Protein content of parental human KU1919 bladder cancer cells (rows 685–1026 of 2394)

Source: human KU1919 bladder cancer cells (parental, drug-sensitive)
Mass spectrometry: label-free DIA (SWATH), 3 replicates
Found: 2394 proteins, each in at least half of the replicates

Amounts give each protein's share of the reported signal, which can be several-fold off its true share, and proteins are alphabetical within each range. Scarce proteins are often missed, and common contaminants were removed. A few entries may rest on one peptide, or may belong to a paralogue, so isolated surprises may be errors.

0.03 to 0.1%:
AAGAB Alpha- and gamma-adaptin-binding protein p34
ABCE1 ATP-binding cassette sub-family E member 1
ACAT1 Acetyl-CoA acetyltransferase, mitochondrial
AHSA1 Activator of 90 kDa heat shock protein ATPase homolog 1
AIMP1 Aminoacyl tRNA synthase complex-interacting multifunctional protein 1
ALDH7A1 Alpha-aminoadipic semialdehyde dehydrogenase
ALDOC Fructose-bisphosphate aldolase C
ALYREF THO complex subunit 4
APOL1 Apolipoprotein L1
APP Amyloid-beta precursor protein
ATP5ME ATP synthase F(0) complex subunit e, mitochondrial
BOP1 Ribosome biogenesis protein BOP1
BRK1 Protein BRICK1
BST2 Bone marrow stromal antigen 2
CAP1 Adenylyl cyclase-associated protein 1
CAP2 Adenylyl cyclase-associated protein 2
CAPRIN1 Caprin-1
CCT7 T-complex protein 1 subunit eta
CDC73 Parafibromin
CHERP Calcium homeostasis endoplasmic reticulum protein
COPE Coatomer subunit epsilon
COPS3 COP9 signalosome complex subunit 3
COX6B1 Cytochrome c oxidase subunit 6B1
CRIP2 Cysteine-rich protein 2
CRK Adapter molecule crk
CS Citrate synthase, mitochondrial
CTNNB1 Catenin beta-1
CZIB CXXC motif containing zinc binding protein
DARS1 Aspartate--tRNA ligase, cytoplasmic
DBI Acyl-CoA-binding protein
DDX1 ATP-dependent RNA helicase DDX1
DDX27 Probable ATP-dependent RNA helicase DDX27
DPP9 Dipeptidyl peptidase 9
DYNLT1 Dynein light chain Tctex-type 1
EHD4 EH domain-containing protein 4
EIF3G Eukaryotic translation initiation factor 3 subunit G
EIF4G1 Eukaryotic translation initiation factor 4 gamma 1
EIF5B Eukaryotic translation initiation factor 5B
ENAH Protein enabled homolog
EPCAM Epithelial cell adhesion molecule
ESRP2 Epithelial splicing regulatory protein 2
EWSR1 RNA-binding protein EWS
FKBP4 Peptidyl-prolyl cis-trans isomerase FKBP4
FUBP3 Far upstream element-binding protein 3
G3BP2 Ras GTPase-activating protein-binding protein 2
GATAD2B Transcriptional repressor p66-beta
GEMIN5 Gem-associated protein 5
GET3 ATPase GET3
GMPPA Mannose-1-phosphate guanylyltransferase regulatory subunit alpha
GNB1 Guanine nucleotide-binding protein G(I)/G(S)/G(T) subunit beta-1
GNS N-acetylglucosamine-6-sulfatase
GOT1 Aspartate aminotransferase, cytoplasmic
GRWD1 Glutamate-rich WD repeat-containing protein 1
GTF2F1 General transcription factor IIF subunit 1
GTPBP4 GTP-binding protein 4
HGS Hepatocyte growth factor-regulated tyrosine kinase substrate
HINT1 Adenosine 5'-monophosphoramidase HINT1
HNRNPD Heterogeneous nuclear ribonucleoprotein D0
HNRNPF Heterogeneous nuclear ribonucleoprotein F
HNRNPUL1 Heterogeneous nuclear ribonucleoprotein U-like protein 1
HSPA14 Heat shock 70 kDa protein 14
IK Protein Red
ILKAP Integrin-linked kinase-associated serine/threonine phosphatase 2C
ITGB4 Integrin beta-4
KPNB1 Importin subunit beta-1
LAD1 Ladinin-1
LAMC2 Laminin subunit gamma-2
LAMTOR4 Ragulator complex protein LAMTOR4
LCP1 Plastin-2
LDHB L-lactate dehydrogenase B chain
LRRC40 Leucine-rich repeat-containing protein 40
LSM8 U6 snRNA-associated Sm-like protein LSm8
MAT2B Methionine adenosyltransferase 2 subunit beta
MATR3 Matrin-3
MCM3 DNA replication licensing factor MCM3
MCM4 DNA replication licensing factor MCM4
MPHOSPH10 U3 small nucleolar ribonucleoprotein protein MPP10
MTHFD1L Monofunctional C1-tetrahydrofolate synthase, mitochondrial
NAA15 N-alpha-acetyltransferase 15, NatA auxiliary subunit
NDUFA4 Cytochrome c oxidase subunit NDUFA4
NOB1 RNA-binding protein NOB1
NSA2 Ribosome biogenesis protein NSA2 homolog
NSUN2 RNA cytosine C(5)-methyltransferase NSUN2
NUDT1 Oxidized purine nucleoside triphosphate hydrolase
NUP93 Nuclear pore complex protein Nup93
OTUD6B Deubiquitinase OTUD6B
PADI3 Protein-arginine deiminase type-3
PADI4 Protein-arginine deiminase type-4
PAFAH1B3 Platelet-activating factor acetylhydrolase IB subunit alpha1
PAIP1 Polyadenylate-binding protein-interacting protein 1
PDHA1 Pyruvate dehydrogenase E1 component subunit alpha, somatic form, mitochondrial
PDHB Pyruvate dehydrogenase E1 component subunit beta, mitochondrial
PDLIM5 PDZ and LIM domain protein 5
PEA15 Astrocytic phosphoprotein PEA-15
PGAM5 Serine/threonine-protein phosphatase PGAM5, mitochondrial
PGD 6-phosphogluconate dehydrogenase, decarboxylating
PGLS 6-phosphogluconolactonase
PLOD2 Procollagen-lysine,2-oxoglutarate 5-dioxygenase 2
PMM2 Phosphomannomutase 2
PNN Pinin
PPP1R13L RelA-associated inhibitor
PRPF6 Pre-mRNA-processing factor 6
PSMD5 26S proteasome non-ATPase regulatory subunit 5
RAB6A Ras-related protein Rab-6A
RBM12 RNA-binding protein 12
RBM39 RNA-binding protein 39
RBM4 RNA-binding protein 4
RCC2 Protein RCC2
RCN1 Reticulocalbin-1
RPS23 Small ribosomal subunit protein uS12
RRP9 U3 small nucleolar RNA-interacting protein 2
SCOC Short coiled-coil protein
SCRN1 Secernin-1
SEH1L Nucleoporin SEH1
SLC4A1AP Kanadaptin
SND1 Staphylococcal nuclease domain-containing protein 1
SNRNP70 U1 small nuclear ribonucleoprotein 70 kDa
SNX12 Sorting nexin-12
SNX5 Sorting nexin-5
SRRM2 Serine/arginine repetitive matrix protein 2
SUPT4H1 Transcription elongation factor SPT4
TAF15 TATA-binding protein-associated factor 2N
TFAM Transcription factor A, mitochondrial
THY1 Thy-1 membrane glycoprotein
TIPRL TIP41-like protein
TJP1 Tight junction protein 1
TPBG Trophoblast glycoprotein
TPM1 Tropomyosin alpha-1 chain
TPM4 Tropomyosin alpha-4 chain
TRAPPC3 Trafficking protein particle complex subunit 3
TTC1 Tetratricopeptide repeat protein 1
UBE2A Ubiquitin-conjugating enzyme E2 A
UBE2B Ubiquitin-conjugating enzyme E2 B
UBE2L3 Ubiquitin-conjugating enzyme E2 L3
UBR5 E3 ubiquitin-protein ligase UBR5
UPF1 Regulator of nonsense transcripts 1
YBX1 Y-box-binding protein 1
ZC3H15 Zinc finger CCCH domain-containing protein 15
ZW10 Centromere/kinetochore protein zw10 homolog

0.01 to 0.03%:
AARSD1 Alanyl-tRNA editing protein Aarsd1
ABHD14B Putative protein-lysine deacylase ABHD14B
ACACA Acetyl-CoA carboxylase 1
ACOT13 Acyl-coenzyme A thioesterase 13
ACTA1 Actin, alpha skeletal muscle
ACTN4 Alpha-actinin-4
ACTR2 Actin-related protein 2
ADH5 Alcohol dehydrogenase class-3
AHNAK Neuroblast differentiation-associated protein AHNAK
ANP32A Acidic leucine-rich nuclear phosphoprotein 32 family member A
ANP32E Acidic leucine-rich nuclear phosphoprotein 32 family member E
APEH Acylamino-acid-releasing enzyme
ARFIP1 Arfaptin-1
ARL3 ADP-ribosylation factor-like protein 3
ATP5MF ATP synthase F(0) complex subunit f, mitochondrial
BAG6 Large proline-rich protein BAG6
BAIAP2L1 BAR/IMD domain-containing adapter protein 2-like 1
BCAP31 B-cell receptor-associated protein 31
BLOC1S2 Biogenesis of lysosome-related organelles complex 1 subunit 2
BSG Basigin
BZW1 eIF5-mimic protein 2
C1QBP Complement component 1 Q subcomponent-binding protein, mitochondrial
CAND1 Cullin-associated NEDD8-dissociated protein 1
CAPN2 Calpain-2 catalytic subunit
CDC23 Cell division cycle protein 23 homolog
CDK5 Cyclin-dependent kinase 5
CHCHD3 MICOS complex subunit MIC19
CLIC4 Chloride intracellular channel protein 4
CLTB Clathrin light chain B
CMC2 COX assembly mitochondrial protein 2 homolog
COPA Coatomer subunit alpha
COX5A Cytochrome c oxidase subunit 5A, mitochondrial
CPSF3 Cleavage and polyadenylation specificity factor subunit 3
CREB1 Cyclic AMP-responsive element-binding protein 1
CRKL Crk-like protein
CSE1L Exportin-2
CSTF1 Cleavage stimulation factor subunit 1
CTSC Dipeptidyl peptidase 1
CUSTOS Protein CUSTOS
CUTA Protein CutA
CYCS Cytochrome c
DBR1 Lariat debranching enzyme
DDX18 ATP-dependent RNA helicase DDX18
DDX21 Nucleolar RNA helicase 2
DDX42 ATP-dependent RNA helicase DDX42
DDX6 Probable ATP-dependent RNA helicase DDX6
DNPH1 5-hydroxymethyl-dUMP N-hydrolase
DPP3 Dipeptidyl peptidase 3
EDC4 Enhancer of mRNA-decapping protein 4
EFTUD2 116 kDa U5 small nuclear ribonucleoprotein component
EIF3A Eukaryotic translation initiation factor 3 subunit A
EIF3L Eukaryotic translation initiation factor 3 subunit L
EIF4A3 Eukaryotic initiation factor 4A-III
EIF4E Eukaryotic translation initiation factor 4E
EIF4G2 Eukaryotic translation initiation factor 4 gamma 2
ELOB Elongin-B
ETF1 Eukaryotic peptide chain release factor subunit 1
EXOSC5 Exosome complex component RRP46
EXOSC6 Exosome complex component MTR3
FAM98A Protein FAM98A
FBLIM1 Filamin-binding LIM protein 1
FBXO22 F-box only protein 22
FH Fumarate hydratase, mitochondrial
GCA Grancalcin
GCSH Glycine cleavage system H protein, mitochondrial
GDI2 Rab GDP dissociation inhibitor beta
GMPS GMP synthase [glutamine-hydrolyzing]
GPX1 Glutathione peroxidase 1
GRSF1 G-rich sequence factor 1
GSS Glutathione synthetase
GSTM1 Glutathione S-transferase Mu 1
GSTO1 Glutathione S-transferase omega-1
GTF3C5 General transcription factor 3C polypeptide 5
HADH Hydroxyacyl-coenzyme A dehydrogenase, mitochondrial
HADHB Trifunctional enzyme subunit beta, mitochondrial
HDAC2 Histone deacetylase 2
HGH1 Protein HGH1 homolog
HNRNPH2 Heterogeneous nuclear ribonucleoprotein H2
IGF2BP2 Insulin-like growth factor 2 mRNA-binding protein 2
IKBIP Inhibitor of nuclear factor kappa-B kinase-interacting protein
IMMT MICOS complex subunit MIC60
IMP3 U3 small nucleolar ribonucleoprotein protein IMP3
IPO4 Importin-4
IQGAP1 Ras GTPase-activating-like protein IQGAP1
ISYNA1 Inositol-3-phosphate synthase 1
ITGA3 Integrin alpha-3
KPNA3 Importin subunit alpha-4
LARP4 La-related protein 4
LASP1 LIM and SH3 domain protein 1
LGALS3BP Galectin-3-binding protein
LIPA Lysosomal acid lipase/cholesteryl ester hydrolase
LTA4H Leukotriene A-4 hydrolase
LUC7L3 Luc7-like protein 3
LUZP1 Leucine zipper protein 1
MANF Mesencephalic astrocyte-derived neurotrophic factor
MAP2K2 Dual specificity mitogen-activated protein kinase kinase 2
MCM6 DNA replication licensing factor MCM6
MRPS7 Small ribosomal subunit protein uS7m
MSH2 DNA mismatch repair protein Msh2
MYBBP1A Myb-binding protein 1A
NACC1 Nucleus accumbens-associated protein 1
NANS N-acetylneuraminate-9-phosphate synthase
NCAPH Condensin complex subunit 2
NCL Nucleolin
NDUFB9 NADH dehydrogenase [ubiquinone] 1 beta subcomplex subunit 9
NDUFS8 NADH dehydrogenase [ubiquinone] iron-sulfur protein 8, mitochondrial
NECAP2 Adaptin ear-binding coat-associated protein 2
NIP7 60S ribosome subunit biogenesis protein NIP7 homolog
NPEPPS Puromycin-sensitive aminopeptidase
NUDC Nuclear migration protein nudC
NUP35 Nucleoporin NUP35
NUP43 Nucleoporin Nup43
NXN Nucleoredoxin
OLA1 Obg-like ATPase 1
OLFML3 Olfactomedin-like protein 3
PALM2AKAP2 PALM2-AKAP2 fusion protein
PBDC1 Protein PBDC1
PCNP PEST proteolytic signal-containing nuclear protein
PDLIM1 PDZ and LIM domain protein 1
PEPD Xaa-Pro dipeptidase
PHAX Phosphorylated adapter RNA export protein
PMPCB Mitochondrial-processing peptidase subunit beta
PPAN Suppressor of SWI4 1 homolog
PPIG Peptidyl-prolyl cis-trans isomerase G
PPP2R2A Serine/threonine-protein phosphatase 2A 55 kDa regulatory subunit B alpha isoform
PPP4C Serine/threonine-protein phosphatase 4 catalytic subunit
PRMT1 Protein arginine N-methyltransferase 1
PRPF4 U4/U6 small nuclear ribonucleoprotein Prp4
PSMB2 Proteasome subunit beta type-2
PSMC4 26S proteasome regulatory subunit 6B
PSMC5 26S proteasome regulatory subunit 8
PSMD13 26S proteasome non-ATPase regulatory subunit 13
PSMD3 26S proteasome non-ATPase regulatory subunit 3
PSMD4 26S proteasome non-ATPase regulatory subunit 4
PSMD7 26S proteasome non-ATPase regulatory subunit 7
PUF60 Poly(U)-binding-splicing factor PUF60
PYCR3 Pyrroline-5-carboxylate reductase 3
QTRT2 Queuine tRNA-ribosyltransferase accessory subunit 2
RAB21 Ras-related protein Rab-21
RABIF Guanine nucleotide exchange factor MSS4
RANBP3 Ran-binding protein 3
RAP1GDS1 Rap1 GTPase-GDP dissociation stimulator 1
RARS1 Arginine--tRNA ligase, cytoplasmic
RCN2 Reticulocalbin-2
RIN1 Ras and Rab interactor 1
RPL13 Large ribosomal subunit protein eL13
RPS19BP1 Active regulator of SIRT1
SART3 Spliceosome associated factor 3, U4/U6 recycling protein
SBDS Ribosome maturation protein SBDS
SEC23A Protein transport protein Sec23A
SEC23IP SEC23-interacting protein
SEC24C Protein transport protein Sec24C
SEPTIN9 Septin-9
SFN 14-3-3 protein sigma
SHROOM1 Protein Shroom1
SLC2A1 Solute carrier family 2, facilitated glucose transporter member 1
SLC35B2 Adenosine 3'-phospho 5'-phosphosulfate transporter 1
SLC38A2 Sodium-coupled neutral amino acid symporter 2
SLTM SAFB-like transcription modulator
SMAP1 Stromal membrane-associated protein 1
SMC2 Structural maintenance of chromosomes protein 2
SNRNP40 U5 small nuclear ribonucleoprotein 40 kDa protein
SNX2 Sorting nexin-2
SON Protein SON
SORT1 Sortilin
SPATS2L SPATS2-like protein
SRA1 Steroid receptor RNA activator 1
SSU72 RNA polymerase II subunit A C-terminal domain phosphatase SSU72
STAMBP STAM-binding protein
STOML2 Stomatin-like protein 2, mitochondrial
SUCLA2 Succinate--CoA ligase [ADP-forming] subunit beta, mitochondrial
SUGT1 Protein SGT1 homolog
TALDO1 Transaldolase
TARS1 Threonine--tRNA ligase 1, cytoplasmic
TBL3 Transducin beta-like protein 3
TIGAR Fructose-2,6-bisphosphatase TIGAR
TM9SF2 Transmembrane 9 superfamily member 2
TMPO Lamina-associated polypeptide 2, isoform alpha
TMSB4X Thymosin beta-4
TPR Nucleoprotein TPR
TRA2A Transformer-2 protein homolog alpha
TRAP1 Heat shock protein 75 kDa, mitochondrial
TRIM28 Transcription intermediary factor 1-beta
TUBB2A Tubulin beta-2A chain
TXN2 Thioredoxin, mitochondrial
UBA2 SUMO-activating enzyme subunit 2
UBE2K Ubiquitin-conjugating enzyme E2 K
UBQLN1 Ubiquilin-1
UCHL5 Ubiquitin carboxyl-terminal hydrolase isozyme L5
UCK2 Uridine-cytidine kinase 2
UGP2 UTP--glucose-1-phosphate uridylyltransferase
UHRF1 E3 ubiquitin-protein ligase UHRF1
UNC45A Protein unc-45 homolog A
UQCRC1 Cytochrome b-c1 complex subunit 1, mitochondrial
USO1 General vesicular transport factor p115
USP15 Ubiquitin carboxyl-terminal hydrolase 15
USP7 Ubiquitin carboxyl-terminal hydrolase 7
VAC14 Protein VAC14 homolog
VCL Vinculin
VPS35 Vacuolar protein sorting-associated protein 35
WDR77 Methylosome protein WDR77
XRN2 5'-3' exoribonuclease 2
ZRANB2 Zinc finger Ran-binding domain-containing protein 2